Mus musculus Rbbp7 Histone-binding protein RBBP7 (entries 1 to 227 of 454)

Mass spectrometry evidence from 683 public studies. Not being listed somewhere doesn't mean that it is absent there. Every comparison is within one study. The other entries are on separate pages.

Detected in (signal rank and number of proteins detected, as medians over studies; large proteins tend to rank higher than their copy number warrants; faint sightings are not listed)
bone marrow inflammatory monocytes	#120 of 6700 (1 study)
Hoxb8 progenitor cells	#110 of 4800 (1 study)
gastruloids	#120 of 5000 (1 study)
activated splenocytes	#120 of 5000 (1 study)
pluripotent stem cells	#150 of 7000 (1 study)
MutuDC cells	#190 of 6400 (1 study)
AML cells	#180 of 5600 (1 study)
somites	#220 of 7500 (1 study)
posterior presomitic mesoderm	#220 of 7400 (1 study)
embryonic cerebral cortex	#200 of 6200 (2 studies, 170 to 230)
oocytes and preimplantation embryos	#130 of 2600 (1 study)
anterior presomitic mesoderm	#230 of 7500 (1 study)
pancreatic cancer organoids	#190 of 5100 (1 study)
blood progenitor cells	#240 of 8300 (1 study)
C2C12 cells	#240 of 7200 (1 study)
IMG microglial cells	#250 of 7700 (2 studies, 200 to 290)
mini-oocytes	#220 of 6000 (1 study)
neuroblastoma tumor	#270 of 8200 (2 studies, 260 to 280)
ovary	#250 of 6900 (2 studies, 170 to 330)
Ba/F3 cells	#210 of 4900 (3 studies, 110 to 230)
bone marrow pro/pre-B cells	#200 of 4200 (1 study)
spleen T cells	#180 of 3300 (1 study)
small cell lung cancer cells	#250 of 5700 (1 study)
spinal cord macrophages	#300 of 8400 (1 study)
E0771 cells	#260 of 6000 (1 study)
mIMCD-3 cells	#250 of 5100 (2 studies, 220 to 280)
head	#270 of 5800 (1 study)
CGR8 cells	#280 of 6000 (1 study)
pancreatic epithelial cells	#280 of 5400 (1 study)
renal proximal tubule cells	#180 of 2000 (1 study)
T-cell blasts	#260 of 4100 (1 study)
CD4+ T cells	#310 of 6100 (9 studies, middle half 260 to 440)
kidney medullary cells	#260 of 4200 (1 study)
retinal progenitor cells	#280 of 4700 (1 study)
Th2 cells	#350 of 7200 (2 studies, 240 to 450)
RIL-175 cells	#190 of 1900 (1 study)
thymus	#380 of 7800 (3 studies, 300 to 770)
embryonic stem cells	#300 of 4900 (26 studies, middle half 190 to 640)
MPC3 cells	#220 of 2500 (1 study)
preCFU-E bone marrow progenitors	#290 of 4400 (1 study)
lung adenocarcinoma cells	#320 of 5500 (1 study)
pre-B cells	#240 of 3000 (2 studies, 200 to 290)
hematopoietic progenitor cells	#370 of 6600 (1 study)
hepatoma cells	#430 of 8600 (1 study)
preMegE bone marrow progenitors	#300 of 4200 (1 study)
1-cell embryo	#210 of 2000 (2 studies, 130 to 280)
J774A.1 cells (Mus musculus with Mycobacterium smegmatis)	#98 of 430 (1 study)
embryo	#360 of 5400 (2 studies, 300 to 430)
LSK hematopoietic stem and progenitor cells	#190 of 1500 (1 study)
MII oocytes	#370 of 5200 (3 studies, 220 to 600)
activated CD4+ T cells	#340 of 4400 (1 study)
blastocyst	#330 of 4200 (5 studies, 160 to 1400)
BV-2 cells	#410 of 6000 (5 studies, 210 to 1000)
blood basophils	#320 of 3700 (1 study)
Neuro-2a cells	#380 of 5200 (4 studies, 190 to 730)
γδT17 cells	#420 of 6100 (1 study)
KPK cells	#330 of 3700 (1 study)
CD8+ T cells	#440 of 6500 (15 studies, middle half 280 to 580)
lung tumor-derived cells	#230 of 1800 (1 study)
neural progenitor cells	#260 of 2400 (3 studies, 230 to 700)
full-grown oocytes	#320 of 3200 (2 studies, 270 to 360)
fetal liver HSPCs	#340 of 3800 (1 study)
KP-1 cells	#340 of 3600 (1 study)
spermatocytes	#480 of 7000 (1 study)
Hoxb8-derived neutrophils	#360 of 3900 (1 study)
intestinal organoids	#390 of 4600 (3 studies, 330 to 900)
pancreatic cancer cells	#490 of 7100 (1 study)
marginal zone B cells	#410 of 4900 (1 study)
lymph node T cells	#490 of 7000 (1 study)
splenic marginal zone B cells	#410 of 4900 (1 study)
LM3 cells	#460 of 5800 (1 study)
tenocytes	#480 of 6200 (1 study)
spermatogonia	#490 of 5900 (2 studies, 310 to 670)
NIH-3T3 cells	#430 of 4600 (8 studies, middle half 310 to 510)
induced regulatory T cells	#400 of 3800 (1 study)
bone marrow neutrophils	#420 of 4000 (3 studies, 270 to 1400)
forebrain	#580 of 7600 (1 study)
naive CD4+ T cells	#420 of 3800 (3 studies, 400 to 2800)
neural stem cells	#460 of 4000 (3 studies, 180 to 780)
Pfa1 cells	#460 of 4100 (1 study)
skin fibroblasts	#540 of 5400 (1 study)
metaphase II oocytes	#300 of 1600 (1 study)
intestinal epithelial cells	#640 of 7300 (1 study)
colon (Mus musculus with Citrobacter rodentium)	#520 of 4700 (1 study)
Y1 cells	#450 of 3400 (1 study)
J774A.1 cells	#440 of 3200 (2 studies, 150 to 720)
2-cell embryo	#330 of 1800 (2 studies, 290 to 380)
primary myoblasts	#500 of 4100 (1 study)
hematopoietic stem cells	#310 of 1500 (3 studies, 300 to 750)
fibroblasts	#630 of 6400 (2 studies, 270 to 980)
spinal cord neural stem cells	#580 of 5400 (1 study)
Hoxb8-derived macrophages	#570 of 5100 (2 studies, 560 to 580)
activated B cells	#700 of 7800 (2 studies, 300 to 1100)
late 1-cell embryo	#590 of 5200 (2 studies, 440 to 730)
GT1-7 cells	#500 of 3700 (1 study)
morula	#400 of 2400 (4 studies, 180 to 1600)
spleen	#640 of 6100 (13 studies, middle half 270 to 860)
splenic red pulp macrophages	#670 of 6400 (1 study)
lineage-negative bone marrow cells	#550 of 4000 (1 study)
colon crypt stem cells	#350 of 1600 (1 study)
NCU10K cells	#530 of 3600 (1 study)
MIN6 cells	#660 of 5600 (2 studies, 280 to 1000)
liver sinusoidal endothelial cells	#720 of 6500 (1 study)
embryonic fibroblasts	#630 of 4800 (26 studies, middle half 360 to 730)
bone marrow	#610 of 4400 (4 studies, 310 to 990)
natural killer cells	#610 of 4600 (2 studies, 380 to 850)
Hepa 1-6 cells	#710 of 6100 (2 studies, 470 to 960)
oocytes	#420 of 2000 (8 studies, middle half 370 to 580)
CLU177 cells	#600 of 4100 (1 study)
inhibitory forebrain neurons	#570 of 3800 (1 study)
calvarial osteoblasts	#650 of 4800 (1 study)
CT26 cells	#440 of 2100 (1 study)
RAW264.7 cells (Mus musculus with Streptococcus suis)	#510 of 2800 (1 study)
cytotoxic T cells	#790 of 6600 (5 studies, 360 to 920)
osteoclasts	#580 of 3400 (1 study)
LLC cells	#740 of 5500 (1 study)
muscle satellite cells	#520 of 2700 (1 study)
peritoneal macrophages	#830 of 6800 (1 study)
activated T cells	#480 of 2300 (1 study)
immortalized macrophages	#590 of 3400 (2 studies, 360 to 830)
AML12 cells	#660 of 4100 (3 studies, 420 to 920)
granulosa cells	#590 of 3200 (1 study)
pericytes	#740 of 5000 (1 study)
BMA3.1A7 cells	#780 of 5500 (1 study)
Th17 cells	#720 of 4600 (2 studies, 680 to 760)
T cells	#760 of 5100 (4 studies, 340 to 960)
dentate gyrus granule cell layer	#660 of 3700 (1 study)
Pfa1 embryonic fibroblasts	#470 of 1900 (1 study)
forebrain excitatory neurons	#740 of 4700 (1 study)
immortalized bone marrow-derived macrophages	#720 of 4400 (5 studies, 95 to 800)
C2C12 myoblasts	#460 of 1700 (1 study)
8-cell embryo	#480 of 1900 (4 studies, 440 to 1900)
iKras PDAC cells	#800 of 5100 (1 study)
femur	#680 of 3700 (2 studies, 360 to 1000)
cerebral microvessels	#540 of 2300 (1 study)
4-cell embryo	#470 of 1700 (4 studies, 330 to 1600)
cortico-hippocampal neurons	#710 of 3800 (1 study)
leukemia stem cells	#900 of 6100 (2 studies, 270 to 1500)
intestine	#920 of 6000 (4 studies, 290 to 1700)
bone marrow monocytes	#760 of 4100 (1 study)
neocortex	#850 of 5100 (1 study)
adipose tissue	#980 of 6500 (1 study)
alveolar type 2 cells	#750 of 3700 (1 study)
neural retina	#960 of 6200 (2 studies, 580 to 1300)
cultured microglia	#1000 of 7000 (1 study)
type II pneumocytes	#500 of 1600 (1 study)
small intestine	#900 of 5200 (3 studies, 430 to 1600)
large intestine	#1100 of 7300 (1 study)
cancer-associated fibroblasts	#930 of 5500 (1 study)
B16 cells	#950 of 5600 (1 study)
colon absorptive progenitor cells	#520 of 1600 (1 study)
cortical thymic epithelial cells	#690 of 2900 (1 study)
RAW264.7 cells	#890 of 4900 (5 studies, 250 to 1500)
cortical cultures (Mus musculus with Human alphaherpesvirus 1)	#820 of 4100 (1 study)
late 2-cell embryo	#930 of 5200 (2 studies, 630 to 1200)
lung fibroblasts	#1100 of 7100 (1 study)
reprogrammed hepatocytes	#800 of 3800 (1 study)
muscle stem cells	#990 of 5900 (2 studies, 600 to 1400)
cortical neurons	#1000 of 5800 (6 studies, 530 to 1300)
colon enterocytes	#520 of 1500 (1 study)
B cells	#1000 of 6000 (3 studies, 370 to 1300)
skin	#710 of 2700 (3 studies, 340 to 1500)
cortical cultures	#710 of 2700 (2 studies, 280 to 1100)
Hoxb8-FL cells	#700 of 2600 (1 study)
MEF cells	#990 of 5100 (1 study)
bone marrow-derived macrophages	#990 of 5100 (11 studies, middle half 750 to 1900)
blood plasma	#680 of 2400 (1 study)
bone marrow-derived dendritic cells	#750 of 2900 (2 studies, 670 to 830)
gastric epithelial cells	#920 of 4400 (1 study)
colon	#880 of 3900 (9 studies, middle half 680 to 1100)
lung neutrophils	#900 of 4000 (2 studies, 460 to 1300)
cecum	#920 of 4200 (1 study)
pelvis	#1100 of 6100 (1 study)
diaphragm	#1100 of 6100 (1 study)
forearm bone	#1200 of 6400 (1 study)
liver-recruited macrophages	#990 of 4600 (1 study)
hepatocytes	#1200 of 6600 (3 studies, 930 to 1900)
gonadal white adipocytes	#1300 of 7600 (1 study)
thoracic aorta	#1300 of 7900 (1 study)
germinal vesicle oocytes	#910 of 3800 (2 studies, 710 to 1100)
glomerular endothelial cells	#950 of 4000 (1 study)
stomach	#1300 of 7700 (3 studies, 470 to 1400)
bone marrow-derived dendritic cells (Mus musculus with Murine coronavirus)	#770 of 2600 (1 study)
dorsal root ganglion macrophages	#650 of 1900 (1 study)
tail tendon	#740 of 2300 (1 study)
lens fiber cells	#740 of 2300 (1 study)
Paneth cells (Mus musculus with Salmonella enterica)	#1000 of 4600 (1 study)
distal colon	#1200 of 6000 (1 study)
spleen B cells	#1200 of 5900 (2 studies, 650 to 1800)
splenic CD4+ T cells	#650 of 1700 (1 study)
bEnd.3 cells	#1200 of 5300 (2 studies, 450 to 1900)
3T3-L1 adipocytes	#880 of 3000 (1 study)
Paneth cells	#1100 of 4600 (1 study)
primary hepatocytes	#1100 of 4900 (2 studies, 1000 to 1300)
colon secretory progenitor cells	#550 of 1100 (1 study)
retina	#1100 of 4500 (11 studies, middle half 760 to 2000)
visceral adipose tissue	#1500 of 8700 (1 study)
glomeruli	#1600 of 9700 (1 study)
aortic arch	#690 of 1700 (1 study)
proximal colon	#1300 of 5900 (1 study)
ileum	#1100 of 3800 (2 studies, 1000 to 1100)
liver endothelial cells	#1100 of 4100 (1 study)
mesangial cells	#1000 of 3500 (1 study)
colonic mucus	#670 of 1500 (1 study)
podocytes	#1300 of 5500 (2 studies, 980 to 1600)
calvaria	#1200 of 4600 (1 study)
pancreas	#1500 of 7400 (2 studies)
epididymal white adipose tissue	#1200 of 4800 (5 studies, 900 to 2800)
colon epithelium (Mus musculus with Citrobacter rodentium)	#1400 of 6300 (1 study)
EpH4 cells	#760 of 1800 (1 study)
microglia	#1400 of 5600 (10 studies, middle half 410 to 2200)
jejunum	#1200 of 4500 (4 studies, 800 to 2000)
testis	#1300 of 5200 (7 studies, 130 to 2800)
mammary tumor cells	#980 of 2800 (2 studies, 400 to 1600)
lung	#1500 of 6000 (16 studies, middle half 980 to 1700)
naive CD8+ T cells	#1300 of 4700 (2 studies, 260 to 2300)
paw skin	#1600 of 6900 (2 studies, 1500 to 1700)
cardiac outflow tract	#1500 of 6200 (1 study)
left atrium	#1400 of 5500 (1 study)
right atrium	#1400 of 5500 (1 study)
astrocytes	#1600 of 6800 (2 studies, 380 to 2800)
hippocampal CA pyramidal cell layer	#1200 of 3800 (1 study)
brainstem	#1400 of 5000 (2 studies, 920 to 1900)
heart	#1300 of 4500 (23 studies, middle half 1200 to 2000)
cerebellum	#1500 of 5700 (8 studies, middle half 1300 to 2800)
lymph node fibroblastic reticular cells	#1100 of 2800 (1 study)
N9 microglia	#1600 of 6300 (1 study)